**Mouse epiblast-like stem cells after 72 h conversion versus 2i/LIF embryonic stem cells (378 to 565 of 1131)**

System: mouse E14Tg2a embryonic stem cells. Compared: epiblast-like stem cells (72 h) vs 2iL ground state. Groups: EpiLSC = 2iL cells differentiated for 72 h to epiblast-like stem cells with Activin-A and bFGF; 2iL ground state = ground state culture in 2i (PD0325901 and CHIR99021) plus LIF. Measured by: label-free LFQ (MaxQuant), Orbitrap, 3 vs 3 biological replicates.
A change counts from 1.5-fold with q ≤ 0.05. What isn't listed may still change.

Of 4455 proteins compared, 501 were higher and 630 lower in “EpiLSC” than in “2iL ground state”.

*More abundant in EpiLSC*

| gene | description | fold | same direction in |
| --- | --- | --- | --- |
| Igfbp2 | Insulin-like growth factor-binding protein 2 | 2.3-fold | 3/3 |
| Chchd5 | Coiled-coil-helix-coiled-coil-helix domain-containing protein 5 | 2.3-fold | 3/3 |
| F11r | Junctional adhesion molecule A | 2.3-fold | 2/2 |
| Dohh | Deoxyhypusine hydroxylase | 2.3-fold | 3/3 |
| Hsd17b11 | Estradiol 17-beta-dehydrogenase 11 | 2.3-fold | 3/3 |
| Usp28 | Ubiquitin carboxyl-terminal hydrolase 28 | 2.3-fold | 3/3 |
| Bcam | Basal cell adhesion molecule | 2.3-fold | 3/3 |
| Krt8 | Keratin, type II cytoskeletal 8 | 2.2-fold | 3/3 |
| Metap2 | Methionine aminopeptidase 2 | 2.2-fold | 3/3 |
| Steap3 | Metalloreductase STEAP3 | 2.2-fold | 3/3 |
| Mettl13 | eEF1A lysine and N-terminal methyltransferase | 2.2-fold | 3/3 |
| Cds2 | Phosphatidate cytidylyltransferase 2 | 2.2-fold | 3/3 |
| Fam169a | Soluble lamin-associated protein of 75 kDa | 2.2-fold | 3/3 |
| Prps2 | Ribose-phosphate pyrophosphokinase 2 | 2.2-fold | 3/3 |
| Zc3h8 | Zinc finger CCCH domain-containing protein 8 | 2.2-fold | 3/3 |
| Lire1 | LINE-1 retrotransposable element ORF1 protein | 2.2-fold | 3/3 |
| Zmynd8 | Zinc finger, MYND-type containing 8 | 2.2-fold | 3/3 |
| Plcg2 | 1-phosphatidylinositol 4,5-bisphosphate phosphodiesterase gamma-2 | 2.2-fold | 3/3 |
| Reep6 | Receptor expression-enhancing protein 6 | 2.2-fold | 3/3 |
| Lyar | Cell growth-regulating nucleolar protein | 2.1-fold | 3/3 |
| Ntpcr | Cancer-related nucleoside-triphosphatase homolog | 2.1-fold | 3/3 |
| Ecsit | Evolutionarily conserved signaling intermediate in Toll pathway, mitochondrial | 2.1-fold | 3/3 |
| Polr2j | DNA-directed RNA polymerase II subunit RPB11 | 2.1-fold | 3/3 |
| Csrp2 | Cysteine and glycine-rich protein 2 | 2.1-fold | 3/3 |
| Rbm4/Rbm4b | RNA-binding protein 4 | 2.1-fold | 3/3 |
| Znf532 | Zinc finger protein 532 | 2.1-fold | 3/3 |
| Hmox1 | Heme oxygenase 1 | 2.1-fold | 3/3 |
| Fyttd1 | UAP56-interacting factor | 2.1-fold | 3/3 |
| Nid2 | Nidogen-2 | 2.1-fold | 3/3 |
| Ldlr | Low-density lipoprotein receptor | 2.1-fold | 3/3 |
| Eif4ebp2 | Eukaryotic translation initiation factor 4E-binding protein 2 | 2.1-fold | 3/3 |
| Wipi2 | WD repeat domain phosphoinositide-interacting protein 2 | 2.1-fold | 3/3 |
| Aen | Apoptosis-enhancing nuclease | 2.1-fold | 3/3 |
| Pask | PAS domain-containing serine/threonine-protein kinase | 2.1-fold | 3/3 |
| Qser1 | Glutamine and serine-rich protein 1 | 2.1-fold | 3/3 |
| Phc1 | Polyhomeotic-like protein 1 | 2-fold | 3/3 |
| Tfe3/Mitf | Transcription factor E3 | 2-fold | 3/3 |
| Timm9 | Mitochondrial import inner membrane translocase subunit Tim9 | 2-fold | 3/3 |
| Ajuba | LIM domain-containing protein ajuba | 2-fold | 3/3 |
| Hook1 | Protein Hook homolog 1 | 2-fold | 3/3 |
| Bst2 | Bone marrow stromal antigen 2 | 2-fold | 3/3 |
| Med23 | Mediator of RNA polymerase II transcription subunit 23 | 2-fold | 3/3 |
| Jmjd6 | Bifunctional arginine demethylase and lysyl-hydroxylase JMJD6 | 2-fold | 3/3 |
| Slc7a5 | Large neutral amino acids transporter small subunit 1 | 2-fold | 3/3 |
| Pclaf | PCNA-associated factor | 2-fold | 3/3 |
| Klhdc4 | Kelch domain-containing protein 4 | 2-fold | 3/3 |
| Stmn2 | Stathmin-2 | 2-fold | 3/3 |
| Stmn1 | Stathmin | 2-fold | 3/3 |
| Rtn3 | Reticulon-3 | 2-fold | 3/3 |
| Dctd | Deoxycytidylate deaminase | 2-fold | 3/3 |
| Abhd11 | sn-1-specific diacylglycerol lipase ABHD11 | 2-fold | 3/3 |
| Lgals1 | Galectin-1 | 2-fold | 3/3 |
| Fkbp1a | Peptidyl-prolyl cis-trans isomerase FKBP1A | 2-fold | 3/3 |
| Naf1 | H/ACA ribonucleoprotein complex non-core subunit NAF1 | 2-fold | 3/3 |
| Gsk3a | Glycogen synthase kinase-3 alpha | 2-fold | 3/3 |
| Xlr5c | X-linked lymphocyte-regulated protein 5C | 2-fold | 3/3 |
| Pom121 | Nuclear envelope pore membrane protein POM 121 | 2-fold | 3/3 |
| Plod2 | Procollagen-lysine,2-oxoglutarate 5-dioxygenase 2 | 2-fold | 3/3 |
| Cd151 | CD151 antigen | 1.9-fold | 3/3 |
| Msmo1 | Methylsterol monooxygenase 1 | 1.9-fold | 3/3 |
| Hgh1 | Protein HGH1 homolog | 1.9-fold | 3/3 |
| Jmjd1c | Probable JmjC domain-containing histone demethylation protein 2C | 1.9-fold | 3/3 |
| Dut | Deoxyuridine 5'-triphosphate nucleotidohydrolase | 1.9-fold | 3/3 |
| Tjp1 | Tight junction protein 1 | 1.9-fold | 3/3 |
| Phf6 | PHD finger protein 6 | 1.9-fold | 3/3 |
| Akap8l | A-kinase anchor protein 8-like | 1.9-fold | 3/3 |
| Actn4 | Alpha-actinin-4 | 1.9-fold | 3/3 |
| Hmgcs1 | Hydroxymethylglutaryl-CoA synthase, cytoplasmic | 1.9-fold | 3/3 |
| Rrn3 | RNA polymerase I-specific transcription initiation factor RRN3 | 1.9-fold | 3/3 |
| Sord | Sorbitol dehydrogenase | 1.9-fold | 3/3 |
| Memo1 | Protein MEMO1 | 1.9-fold | 3/3 |
| Emc8 | ER membrane protein complex subunit 8 | 1.9-fold | 3/3 |
| Rbpj | Recombining binding protein suppressor of hairless | 1.9-fold | 3/3 |
| Anxa11 | Annexin A11 | 1.9-fold | 3/3 |
| Ncdn | Neurochondrin | 1.9-fold | 3/3 |
| Aurkb | Aurora kinase B | 1.9-fold | 3/3 |
| Itga3 | Integrin alpha-3 | 1.9-fold | 3/3 |
| Mastl | Serine/threonine-protein kinase greatwall | 1.9-fold | 3/3 |

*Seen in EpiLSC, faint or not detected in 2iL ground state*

| symbol | protein name | replicates detected |
| --- | --- | --- |
| Med12 | Mediator of RNA polymerase II transcription subunit 12 | 3/3 |
| Dsn1 | Kinetochore-associated protein DSN1 homolog | 3/3 |
| Ak6 | Adenylate kinase isoenzyme 6 | 3/3 |
| Kctd20 | BTB/POZ domain-containing protein KCTD20 | 3/3 |
| Cdh3 | Cadherin-3 | 3/3 |
| Plcd1 | 1-phosphatidylinositol 4,5-bisphosphate phosphodiesterase delta-1 | 3/3 |

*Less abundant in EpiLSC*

| gene name | protein | fold | same direction in |
| --- | --- | --- | --- |
| Alg13 | UDP-N-acetylglucosamine transferase subunit ALG13 | 2.9-fold | 3/3 |
| Cabin1 | Calcineurin-binding protein cabin-1 | 2.9-fold | 3/3 |
| Cdyl2 | Chromodomain Y-like protein 2 | 2.9-fold | 3/3 |
| Ass1 | Argininosuccinate synthase | 2.8-fold | 3/3 |
| Mtmr12 | Myotubularin-related protein 12 | 2.8-fold | 3/3 |
| Ctsa | Lysosomal protective protein | 2.8-fold | 3/3 |
| Msi1 | RNA-binding protein Musashi homolog 1 | 2.8-fold | 3/3 |
| Cat | Catalase | 2.8-fold | 3/3 |
| Hebp1 | Heme-binding protein 1 | 2.8-fold | 3/3 |
| Adat2 | tRNA-specific adenosine deaminase 2 | 2.8-fold | 3/3 |
| Nefl | Neurofilament light polypeptide | 2.8-fold | 2/2 |
| Gcat | 2-amino-3-ketobutyrate coenzyme A ligase, mitochondrial | 2.7-fold | 3/3 |
| Blvrb | Flavin reductase (NADPH) | 2.7-fold | 3/3 |
| Flcn | Folliculin | 2.7-fold | 3/3 |
| Zfp1005 | Zinc finger protein 1005 | 2.7-fold | 3/3 |
| Agk | Acylglycerol kinase, mitochondrial | 2.7-fold | 3/3 |
| H6pd | GDH/6PGL endoplasmic bifunctional protein | 2.7-fold | 3/3 |
| Mrpl40 | Large ribosomal subunit protein mL40 | 2.6-fold | 3/3 |
| Lap3 | Cytosol aminopeptidase | 2.6-fold | 3/3 |
| Hexa | Beta-hexosaminidase subunit alpha | 2.6-fold | 3/3 |
| Asns | Asparagine synthetase [glutamine-hydrolyzing] | 2.6-fold | 3/3 |
| Idh1 | Isocitrate dehydrogenase [NADP] cytoplasmic | 2.6-fold | 3/3 |
| Pgm2 | Phosphopentomutase | 2.6-fold | 3/3 |
| Cep55 | Centrosomal protein of 55 kDa | 2.6-fold | 3/3 |
| Ufl1 | E3 UFM1-protein ligase 1 | 2.6-fold | 3/3 |
| Arfgap3 | ADP-ribosylation factor GTPase-activating protein 3 | 2.6-fold | 2/2 |
| Mlec | Malectin | 2.6-fold | 3/3 |
| Vim | Vimentin | 2.6-fold | 3/3 |
| Mindy1 | Ubiquitin carboxyl-terminal hydrolase MINDY-1 | 2.6-fold | 2/2 |
| Copz1 | Coatomer subunit zeta-1 | 2.6-fold | 3/3 |
| Dock7 | Dedicator of cytokinesis protein 7 | 2.5-fold | 3/3 |
| Tuba3a | Tubulin alpha-3 chain | 2.5-fold | 3/3 |
| Hmgn2 | Non-histone chromosomal protein HMG-17 | 2.5-fold | 2/2 |
| Bpnt1 | 3'(2'),5'-bisphosphate nucleotidase 1 | 2.5-fold | 3/3 |
| Parvb | Beta-parvin | 2.5-fold | 3/3 |
| Add1 | Alpha-adducin | 2.5-fold | 3/3 |
| Ppic | Peptidyl-prolyl cis-trans isomerase C | 2.5-fold | 3/3 |
| Idh2 | Isocitrate dehydrogenase [NADP], mitochondrial | 2.5-fold | 3/3 |
| Kdelr2/Kdelr1 | ER lumen protein-retaining receptor 2 | 2.5-fold | 3/3 |
| Anxa4 | Annexin A4 | 2.5-fold | 3/3 |
| Slc44a1 | Choline transporter-like protein 1 | 2.5-fold | 3/3 |
| Igf2bp3 | Insulin-like growth factor 2 mRNA-binding protein 3 | 2.5-fold | 3/3 |
| Prxl2a | Peroxiredoxin-like 2A | 2.5-fold | 3/3 |
| Fkbp15 | FK506-binding protein 15 | 2.4-fold | 3/3 |
| Lgmn | Legumain | 2.4-fold | 2/2 |
| Snx18 | Sorting nexin-18 | 2.4-fold | 3/3 |
| Wwp2 | NEDD4-like E3 ubiquitin-protein ligase WWP2 | 2.4-fold | 3/3 |
| Ergic2 | Endoplasmic reticulum-Golgi intermediate compartment protein 2 | 2.4-fold | 2/2 |
| Pccb | Propionyl-CoA carboxylase beta chain, mitochondrial | 2.4-fold | 2/2 |
| Dmtn | Dematin | 2.4-fold | 2/2 |
| Src | Proto-oncogene tyrosine-protein kinase Src | 2.4-fold | 3/3 |
| Gsr | Glutathione reductase, mitochondrial | 2.4-fold | 3/3 |
| Arhgef18 | Rho guanine nucleotide exchange factor 18 | 2.4-fold | 3/3 |
| Gltp | Glycolipid transfer protein | 2.4-fold | 3/3 |
| Rnf213 | E3 ubiquitin-protein ligase RNF213 | 2.4-fold | 3/3 |
| Kras | GTPase KRas | 2.4-fold | 3/3 |
| Abcd3 | ATP-binding cassette sub-family D member 3 | 2.4-fold | 3/3 |
| Ostf1 | Osteoclast-stimulating factor 1 | 2.4-fold | 3/3 |
| Ddah1 | N(G),N(G)-dimethylarginine dimethylaminohydrolase 1 | 2.4-fold | 3/3 |
| Fah | Fumarylacetoacetase | 2.4-fold | 2/2 |
| Cbr3 | Carbonyl reductase [NADPH] 3 | 2.4-fold | 3/3 |
| Anxa5 | Annexin A5 | 2.3-fold | 3/3 |
| Tmx2 | Thioredoxin-related transmembrane protein 2 | 2.3-fold | 3/3 |
| Hsdl1 | Inactive hydroxysteroid dehydrogenase-like protein 1 | 2.3-fold | 3/3 |
| Abr | Active breakpoint cluster region-related protein | 2.3-fold | 3/3 |
| Khdc3 | KH domain-containing protein 3 | 2.3-fold | 3/3 |
| Maip1 | m-AAA protease-interacting protein 1, mitochondrial | 2.3-fold | 2/2 |
| Pfkp | ATP-dependent 6-phosphofructokinase, platelet type | 2.3-fold | 3/3 |
| Cggbp1 | CGG triplet repeat-binding protein 1 | 2.3-fold | 3/3 |
| Ddah2 | Putative hydrolase DDAH2 | 2.3-fold | 3/3 |
| Zfp640 |  | 2.3-fold | 3/3 |
| Acyp1 | Acylphosphatase-1 | 2.3-fold | 3/3 |
| Znf296 | Zinc finger protein 296 | 2.3-fold | 2/2 |
| Slc25a20 | Mitochondrial carnitine/acylcarnitine carrier protein | 2.3-fold | 3/3 |
| Ptpn6 | Tyrosine-protein phosphatase non-receptor type 6 | 2.2-fold | 3/3 |
| Tmem43 | Transmembrane protein 43 | 2.2-fold | 3/3 |
| Bid | BH3-interacting domain death agonist | 2.2-fold | 3/3 |
| Add3 | Gamma-adducin | 2.2-fold | 3/3 |

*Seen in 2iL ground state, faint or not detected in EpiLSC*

| gene name | protein name | replicates detected |
| --- | --- | --- |
| Usp16 | Ubiquitin carboxyl-terminal hydrolase 16 | 3/3 |
| Fam107b | Protein FAM107B | 3/3 |
| Serpinb6c | Serpinb6c protein | 3/3 |
| Ccdc77 | Coiled-coil domain-containing protein 77 | 3/3 |
| Arid1b | AT-rich interactive domain-containing protein 1B | 3/3 |
| Cln5 | Bis(monoacylglycero)phosphate synthase CLN5 | 3/3 |
| Synrg | Synergin gamma | 3/3 |
| Arpin | Arpin | 3/3 |
| Ncam1 | Neural cell adhesion molecule 1 | 3/3 |
| Elf3 | ETS-related transcription factor Elf-3 | 3/3 |
| Q5XFZ0 | UPF0711 protein C18orf21 homolog | 3/3 |
| Kyat1 | Kynurenine--oxoglutarate transaminase 1 | 3/3 |
| Tmx4 | Thioredoxin-related transmembrane protein 4 | 3/3 |
| Hykk | Hydroxylysine kinase | 3/3 |
| Dpy19l1 | Protein C-mannosyl-transferase DPY19L1 | 3/3 |
| R3hcc1 | R3H and coiled-coil domain-containing protein 1 | 3/3 |
| Homer3 | Homer protein homolog 3 | 3/3 |
| Rftn1 | Raftlin | 3/3 |
| Gtpbp10 | GTP-binding protein 10 | 3/3 |
| Bcl2l1 | Bcl-2-like protein 1 | 3/3 |
| Pten | Phosphatidylinositol 3,4,5-trisphosphate 3-phosphatase and dual-specificity protein phosphatase PTEN | 3/3 |
| Vwa8 | von Willebrand factor A domain-containing protein 8 | 3/3 |
| Aspa | Aspartoacylase | 3/3 |
| Pabir2 | PABIR family member 2 | 3/3 |
| Tnrc6a | Trinucleotide repeat-containing gene 6A protein | 3/3 |
| C2cd5 | C2 domain-containing protein 5 | 3/3 |